# XP_020931400.1 collagen alpha-3(VI) chain in Sus scrofa

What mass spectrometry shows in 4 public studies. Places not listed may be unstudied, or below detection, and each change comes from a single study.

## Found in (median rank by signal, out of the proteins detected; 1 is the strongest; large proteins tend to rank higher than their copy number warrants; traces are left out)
maxillary alveolar bone | #6 of 430 (1 study)
mandibular alveolar bone | #6 of 400 (1 study)
skeletal muscle (thigh) | #52 of 1700 (1 study)
skeletal muscle (upper arm) | #58 of 1600 (1 study)
skeletal muscle | #72 of 1800 (2 studies, 68 to 76)
biceps femoris muscle | #59 of 910 (1 study)
triceps brachii muscle | #89 of 950 (1 study)
heart | #160 of 1300 (2 studies, 39 to 290)
muscle satellite cells | #890 of 2700 (1 study)

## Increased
DMD exon 52 deletion vs wild type, 4 months old, in skeletal muscle of domestic pigs: 1.7-fold (n=4)

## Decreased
differentiated vs proliferating, DMD, in satellite cells isolated from skeletal muscle of 3-day-old pigs and expanded in culture: 7.9-fold (n=4)